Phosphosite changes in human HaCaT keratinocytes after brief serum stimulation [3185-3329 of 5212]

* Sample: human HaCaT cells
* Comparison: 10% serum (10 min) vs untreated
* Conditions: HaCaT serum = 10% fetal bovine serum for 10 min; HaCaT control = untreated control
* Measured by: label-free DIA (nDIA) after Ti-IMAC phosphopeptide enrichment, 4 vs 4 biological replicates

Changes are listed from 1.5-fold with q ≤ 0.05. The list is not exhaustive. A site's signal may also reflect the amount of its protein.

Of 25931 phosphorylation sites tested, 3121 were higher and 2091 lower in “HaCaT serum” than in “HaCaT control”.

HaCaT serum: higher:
* PROSER2 S212 (Proline and serine-rich protein 2) [Q86WR7] | 4.2-fold, 4/4 agree, q=1e-05
* BRWD1 S696 (Bromodomain and WD repeat-containing protein 1) [Q9NSI6] | 4.2-fold, 4/4 agree, q=4e-05
* CABLES1 S242 (CDK5 and ABL1 enzyme substrate 1) [Q8TDN4] | 4.2-fold, 4/4 agree, q=0.02
* METTL18 S49 (Histidine protein methyltransferase 1 homolog) [O95568] | 4.2-fold, 4/4 agree, q=0.004
* AURKB T35 (Aurora kinase B) [Q96GD4] | 4.2-fold, 4/4 agree, q=0.006
* TRERF1 T746 (Transcriptional-regulating factor 1) [Q96PN7] | 4.2-fold, 4/4 agree, q=0.0003
* TRERF1 T743 (Transcriptional-regulating factor 1) [Q96PN7] | 4.2-fold, 4/4 agree, q=0.0003
* PHACTR4 S590 (Phosphatase and actin regulator 4) [Q8IZ21] | 4.2-fold, 4/4 agree, q=0.0009
* MTSS2 S601 (Protein MTSS 2) [Q765P7] | 4.2-fold, 4/4 agree, q=4e-05
* CLNS1A S195 (Methylosome subunit pICln) [P54105] | 4.2-fold, 4/4 agree, q=0.002
* MAST4 S1962 (Microtubule-associated serine/threonine-protein kinase 4) [O15021] | 4.2-fold, 4/4 agree, q=0.04
* HIRA S675 (Protein HIRA) [P54198] | 4.2-fold, 4/4 agree, q=0.02
* LPIN3 S411 (Phosphatidate phosphatase LPIN3) [Q9BQK8] | 4.2-fold, 4/4 agree, q=0.0006
* EPS8 S58 (Epidermal growth factor receptor kinase substrate 8) [Q12929] | 4.2-fold, 4/4 agree, q=0.0001
* RTKN S232 (Rhotekin) [Q9BST9] | 4.2-fold, 4/4 agree, q=2e-05
* BMAL2 S55 (Basic helix-loop-helix ARNT-like protein 2) [Q8WYA1] | 4.2-fold, 4/4 agree, q=0.02
* CRYBG3 S931 (Very large A-kinase anchor protein) [Q68DQ2] | 4.2-fold, 4/4 agree, q=0.0001
* EFNB1 S338 (Ephrin-B1) [P98172] | 4.2-fold, 4/4 agree, q=0.002
* SLAIN2 S179 (SLAIN motif-containing protein 2) [Q9P270] | 4.2-fold, 4/4 agree, q=0.02
* LIMA1 T57 (LIM domain and actin-binding protein 1) [Q9UHB6] | 4.2-fold, 4/4 agree, q=0.0003
* RPS6KA3 T365 (Ribosomal protein S6 kinase alpha-3) [P51812] | 4.2-fold, 4/4 agree, q=0.01
* SSH1 S897 (Protein phosphatase Slingshot homolog 1) [Q8WYL5] | 4.2-fold, 4/4 agree, q=0.003
* ARHGAP21 S924 (Rho GTPase-activating protein 21) [Q5T5U3] | 4.2-fold, 4/4 agree, q=0.001
* NCBP1 S22 (Nuclear cap-binding protein subunit 1) [Q09161] | 4.1-fold, 4/4 agree, q=0.001
* GATAD2B S17 (Transcriptional repressor p66-beta) [Q8WXI9] | 4.1-fold, 4/4 agree, q=0.02
* SLC20A1 S335 (Sodium-dependent phosphate transporter 1) [Q8WUM9] | 4.1-fold, 4/4 agree, q=0.0008
* LUZP1 S57 (Leucine zipper protein 1) [Q86V48] | 4.1-fold, 4/4 agree, q=9e-06
* KIF16B S1172 (Kinesin-like protein KIF16B) [Q96L93] | 4.1-fold, 4/4 agree, q=0.002
* SRGAP3 S858 (SLIT-ROBO Rho GTPase-activating protein 3) [O43295] | 4.1-fold, 4/4 agree, q=0.003
* ERBB3 S982 (Receptor tyrosine-protein kinase erbB-3) [P21860] | 4.1-fold, 4/4 agree, q=6e-05
* PLEKHA7 S95 (Pleckstrin homology domain-containing family A member 7) [Q6IQ23] | 4.1-fold, 4/4 agree, q=0.03
* LRRC42 S52 (Leucine-rich repeat-containing protein 42) [Q9Y546] | 4.1-fold, 4/4 agree, q=0.009
* SYTL4 S221 (Synaptotagmin-like protein 4) [Q96C24] | 4.1-fold, 4/4 agree, q=0.01
* ACACA S80 (Acetyl-CoA carboxylase 1) [Q13085] | 4.1-fold, 4/4 agree, q=7e-05
* DENND2C S271 (DENN domain-containing protein 2C) [Q68D51] | 4.1-fold, 4/4 agree, q=0.0004
* COBLL1 S222 (Cordon-bleu protein-like 1) [Q53SF7] | 4.1-fold, 4/4 agree, q=0.0002
* EIF3G S189 (Eukaryotic translation initiation factor 3 subunit G) [O75821] | 4.1-fold, 4/4 agree, q=0.008
* NBEA S1717 (Neurobeachin) [Q8NFP9] | 4.1-fold, 4/4 agree, q=0.01
* CTTN S261 (Src substrate cortactin) [Q14247] | 4.1-fold, 4/4 agree, q=0.0003
* CASKIN2 Y826 (Caskin-2) [Q8WXE0] | 4.1-fold, 4/4 agree, q=0.03
* HSF1 T323 (Heat shock factor protein 1) [Q00613] | 4.1-fold, 4/4 agree, q=0.01
* MISP T172 (Mitotic interactor and substrate of PLK1) [Q8IVT2] | 4.1-fold, 4/4 agree, q=0.0006
* GGA2 S327 (ADP-ribosylation factor-binding protein GGA2) [Q9UJY4] | 4.1-fold, 4/4 agree, q=0.003
* NIPBL S255 (Nipped-B-like protein) [Q6KC79] | 4.1-fold, 4/4 agree, q=0.04
* HERC2 S3482 (E3 ubiquitin-protein ligase HERC2) [O95714] | 4.1-fold, 4/4 agree, q=0.01
* FLNA S2152 (Filamin-A) [P21333] | 4.1-fold, 4/4 agree, q=0.002
* CABLES1 S311 (CDK5 and ABL1 enzyme substrate 1) [Q8TDN4] | 4.1-fold, 4/4 agree, q=0.03
* LNPEP S80 (Leucyl-cystinyl aminopeptidase) [Q9UIQ6] | 4.1-fold, 4/4 agree, q=8e-05
* DENND5A S851 (DENN domain-containing protein 5A) [Q6IQ26] | 4.1-fold, 4/4 agree, q=0.0009
* FNIP1 S686 (Folliculin-interacting protein 1) [Q8TF40] | 4.1-fold, 4/4 agree, q=0.004
* ITPR3 S1832 (Inositol 1,4,5-trisphosphate-gated calcium channel ITPR3) [Q14573] | 4-fold, 4/4 agree, q=3e-05
* SLC12A6 T142 (Solute carrier family 12 member 6) [Q9UHW9] | 4-fold, 4/4 agree, q=0.02
* FXR2 S506 (RNA-binding protein FXR2) [P51116] | 4-fold, 4/4 agree, q=0.02
* EPN1 S454 (Epsin-1) [Q9Y6I3] | 4-fold, 4/4 agree, q=2e-05
* ATF1 S72 (Cyclic AMP-dependent transcription factor ATF-1) [P18846] | 4-fold, 4/4 agree, q=0.03
* WNK1 S599 (Serine/threonine-protein kinase WNK1) [Q9H4A3] | 4-fold, 4/4 agree, q=0.0001
* SLC41A3 S13 (Solute carrier family 41 member 3) [Q96GZ6] | 4-fold, 4/4 agree, q=0.0001
* LUC7L2 S18 (Putative RNA-binding protein Luc7-like 2) [Q9Y383] | 4-fold, 4/4 agree, q=0.003
* GPATCH8 T293 (G patch domain-containing protein 8) [Q9UKJ3] | 4-fold, 4/4 agree, q=0.0004
* NUMA1 S1969 (Nuclear mitotic apparatus protein 1) [Q14980] | 4-fold, 4/4 agree, q=9e-06
* ZMYND8 S33 (MYND-type zinc finger-containing chromatin reader ZMYND8) [Q9ULU4] | 4-fold, 4/4 agree, q=0.01
* SNX1 S188 (Sorting nexin-1) [Q13596] | 4-fold, 4/4 agree, q=0.0001
* CTDSPL2 S104 (CTD small phosphatase-like protein 2) [Q05D32] | 4-fold, 4/4 agree, q=3e-05
* NCL T587 (Nucleolin) [P19338] | 4-fold, 4/4 agree, q=0.01
* MIDEAS T687 (Mitotic deacetylase-associated SANT domain protein) [Q6PJG2] | 4-fold, 4/4 agree, q=0.0004
* CEP97 S416 (Centrosomal protein of 97 kDa) [Q8IW35] | 4-fold, 4/4 agree, q=0.01
* EPN3 S393 (Epsin-3) [Q9H201] | 4-fold, 4/4 agree, q=9e-05
* USP35 S613 (Ubiquitin carboxyl-terminal hydrolase 35) [Q9P2H5] | 4-fold, 4/4 agree, q=0.02
* POF1B S495 (Protein POF1B) [Q8WVV4] | 4-fold, 4/4 agree, q=0.0008
* GBF1 S1785 (Golgi-specific brefeldin A-resistance guanine nucleotide exchange factor 1) [Q92538] | 4-fold, 4/4 agree, q=0.0002
* AHNAK2 S5714 (Protein AHNAK2) [Q8IVF2] | 4-fold, 4/4 agree, q=0.0003
* MAP7D1 S286 (MAP7 domain-containing protein 1) [Q3KQU3] | 4-fold, 4/4 agree, q=0.001
* TIPIN T224 (TIMELESS-interacting protein) [Q9BVW5] | 4-fold, 4/4 agree, q=0.003

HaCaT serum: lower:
* RPRD2 S930 (Regulation of nuclear pre-mRNA domain-containing protein 2) [Q5VT52] | 2.1-fold, 4/4 agree, q=0.005
* ATAD5 T590 (ATPase family AAA domain-containing protein 5) [Q96QE3] | 2.1-fold, 4/4 agree, q=0.01
* NEK9 S2 (Serine/threonine-protein kinase Nek9) [Q8TD19] | 2.1-fold, 4/4 agree, q=0.009
* RTTN S310 (Rotatin) [Q86VV8] | 2.1-fold, 4/4 agree, q=0.02
* ELFN2 T493 (Protein phosphatase 1 regulatory subunit 29) [Q5R3F8] | 2.1-fold, 4/4 agree, q=0.004
* ZNF608 S895 (Zinc finger protein 608) [Q9ULD9] | 2.1-fold, 4/4 agree, q=0.02
* RASAL2 T755 (Ras GTPase-activating protein nGAP) [Q9UJF2] | 2.1-fold, 4/4 agree, q=0.003
* MAP7 S365 (Ensconsin) [Q14244] | 2.1-fold, 4/4 agree, q=6e-05
* MYO18A S72 (Unconventional myosin-XVIIIa) [Q92614] | 2.1-fold, 4/4 agree, q=0.005
* GPBP1L1 S274 (Vasculin-like protein 1) [Q9HC44] | 2.1-fold, 4/4 agree, q=0.04
* SHROOM4 S664 (Protein Shroom4) [Q9ULL8] | 2.1-fold, 4/4 agree, q=0.01
* EPN3 S163 (Epsin-3) [Q9H201] | 2.1-fold, 4/4 agree, q=0.008
* AHNAK S1445 (Neuroblast differentiation-associated protein AHNAK) [Q09666] | 2.1-fold, 4/4 agree, q=0.02
* CRTC3 S4 (CREB-regulated transcription coactivator 3) [Q6UUV7] | 2.1-fold, 4/4 agree, q=0.001
* KIF1B S1659 (Kinesin-like protein KIF1B) [O60333] | 2.1-fold, 4/4 agree, q=6e-05
* RPRD2 S928 (Regulation of nuclear pre-mRNA domain-containing protein 2) [Q5VT52] | 2.1-fold, 4/4 agree, q=0.008
* CDC42EP2 S109 (Cdc42 effector protein 2) [O14613] | 2.1-fold, 4/4 agree, q=0.02
* PKP2 T248 (Plakophilin-2) [Q99959] | 2.1-fold, 4/4 agree, q=0.02
* AHNAK S5739 (Neuroblast differentiation-associated protein AHNAK) [Q09666] | 2.1-fold, 4/4 agree, q=0.0007
* WEE1 T173 (Wee1-like protein kinase) [P30291] | 2.1-fold, 4/4 agree, q=0.007
* EPS8L1 T187 (Epidermal growth factor receptor kinase substrate 8-like protein 1) [Q8TE68] | 2.1-fold, 4/4 agree, q=0.0007
* ITPRID2 T1156 (Protein ITPRID2) [P28290] | 2.1-fold, 4/4 agree, q=0.005
* TNKS1BP1 S1133 (182 kDa tankyrase-1-binding protein) [Q9C0C2] | 2-fold, 4/4 agree, q=0.01
* POC5 S105 (Centrosomal protein POC5) [Q8NA72] | 2-fold, 4/4 agree, q=0.002
* TBC1D10B T148 (TBC1 domain family member 10B) [Q4KMP7] | 2-fold, 4/4 agree, q=0.002
* LIG1 T233 (DNA ligase 1) [P18858] | 2-fold, 4/4 agree, q=0.02
* TTC9 S15 (Tetratricopeptide repeat protein 9A) [Q92623] | 2-fold, 4/4 agree, q=0.04
* TAF6 S653 (Transcription initiation factor TFIID subunit 6) [P49848] | 2-fold, 4/4 agree, q=0.005
* SRSF1 S234 (Serine/arginine-rich splicing factor 1) [Q07955] | 2-fold, 4/4 agree, q=0.008
* TNS3 Y780 (Tensin-3) [Q68CZ2] | 2-fold, 4/4 agree, q=0.004
* PARP4 S1335 (Protein mono-ADP-ribosyltransferase PARP4) [Q9UKK3] | 2-fold, 4/4 agree, q=0.001
* PXN S244 (Paxillin) [P49023] | 2-fold, 4/4 agree, q=0.01
* NOTCH2 S2081 (Neurogenic locus notch homolog protein 2) [Q04721] | 2-fold, 4/4 agree, q=0.04
* EFNB1 S300 (Ephrin-B1) [P98172] | 2-fold, 4/4 agree, q=0.02
* ERBIN S932 (Erbin) [Q96RT1] | 2-fold, 4/4 agree, q=0.009
* AFDN T1330 (Afadin) [P55196] | 2-fold, 4/4 agree, q=0.003
* MYO18A S987 (Unconventional myosin-XVIIIa) [Q92614] | 2-fold, 4/4 agree, q=0.0003
* RAPGEF1 S253 (Rap guanine nucleotide exchange factor 1) [Q13905] | 2-fold, 4/4 agree, q=0.007
* ITPKB T33 (Inositol-trisphosphate 3-kinase B) [P27987] | 2-fold, 4/4 agree, q=0.02
* ARID4A S1140 and/or S1145 (AT-rich interactive domain-containing protein 4A) [P29374] | 2-fold, 4/4 agree, q=0.005
* USP24 Y916 (Ubiquitin carboxyl-terminal hydrolase 24) [Q9UPU5] | 2-fold, 4/4 agree, q=0.04
* ELF4 S641 (ETS-related transcription factor Elf-4) [Q99607] | 2-fold, 4/4 agree, q=0.002
* EIF4ENIF1 S115 (Eukaryotic translation initiation factor 4E transporter) [Q9NRA8] | 2-fold, 4/4 agree, q=0.007
* BCR S377 (Breakpoint cluster region protein) [P11274] | 2-fold, 4/4 agree, q=0.03
* KMT2D S1151 (Histone-lysine N-methyltransferase 2D) [O14686] | 2-fold, 4/4 agree, q=0.01
* LLGL1 T704 (Lethal(2) giant larvae protein homolog 1) [Q15334] | 2-fold, 4/4 agree, q=0.02
* PDZD2 S1270 (PDZ domain-containing protein 2) [O15018] | 2-fold, 4/4 agree, q=0.002
* CAMSAP2 S673 (Calmodulin-regulated spectrin-associated protein 2) [Q08AD1] | 2-fold, 4/4 agree, q=0.02
* LARP1 T526 (La-related protein 1) [Q6PKG0] | 2-fold, 4/4 agree, q=0.001
* USP31 S914 (Ubiquitin carboxyl-terminal hydrolase 31) [Q70CQ4] | 2-fold, 4/4 agree, q=0.01
* GLCCI1 S79 (Glucocorticoid-induced transcript 1 protein) [Q86VQ1] | 2-fold, 4/4 agree, q=0.02
* ARAF S257 (Serine/threonine-protein kinase A-Raf) [P10398] | 2-fold, 4/4 agree, q=0.03
* MTX3 S284 (Metaxin-3) [Q5HYI7] | 2-fold, 4/4 agree, q=0.04
* EPB41L1 S546 (Band 4.1-like protein 1) [Q9H4G0] | 2-fold, 4/4 agree, q=0.003
* CHD8 S2211 (Chromodomain-helicase-DNA-binding protein 8) [Q9HCK8] | 2-fold, 4/4 agree, q=0.04
* CDC42EP1 S190 (Cdc42 effector protein 1) [Q00587] | 2-fold, 4/4 agree, q=0.006
* ARHGAP39 S366 (Rho GTPase-activating protein 39) [Q9C0H5] | 2-fold, 4/4 agree, q=0.02
* GAS2L1 S429 (GAS2-like protein 1) [Q99501] | 2-fold, 4/4 agree, q=0.02
* OPHN1 T753 (Oligophrenin-1) [O60890] | 2-fold, 4/4 agree, q=0.02
* XRCC1 T257 (DNA repair protein XRCC1) [P18887] | 2-fold, 4/4 agree, q=0.03
* SLAIN2 S63 (SLAIN motif-containing protein 2) [Q9P270] | 2-fold, 4/4 agree, q=0.0001
* WASL S430 (Actin nucleation-promoting factor WASL) [O00401] | 2-fold, 4/4 agree, q=0.03
* FBRS S351 (Probable fibrosin-1) [Q9HAH7] | 2-fold, 4/4 agree, q=0.02
* TRPM7 S1387 (Transient receptor potential cation channel subfamily M member 7) [Q96QT4] | 2-fold, 4/4 agree, q=0.02
* RGPD4 S1487 (RanBP2-like and GRIP domain-containing protein 4) [Q7Z3J3] | 2-fold, 4/4 agree, q=0.02
* PRR14 T194 (Proline-rich protein 14) [Q9BWN1] | 2-fold, 4/4 agree, q=0.04
* ZRANB2 S280 (Zinc finger Ran-binding domain-containing protein 2) [O95218] | 2-fold, 4/4 agree, q=0.02
* PIAS2 T501 (E3 SUMO-protein ligase PIAS2) [O75928] | 2-fold, 4/4 agree, q=0.04
* OCLN T376 (Occludin) [Q16625] | 2-fold, 4/4 agree, q=0.009
* CCDC9 S376 (Coiled-coil domain-containing protein 9) [Q9Y3X0] | 2-fold, 4/4 agree, q=0.01
* MARK2 S456 (Serine/threonine-protein kinase MARK2) [Q7KZI7] | 2-fold, 4/4 agree, q=0.002
* TP53BP1 S630 (TP53-binding protein 1) [Q12888] | 2-fold, 4/4 agree, q=0.001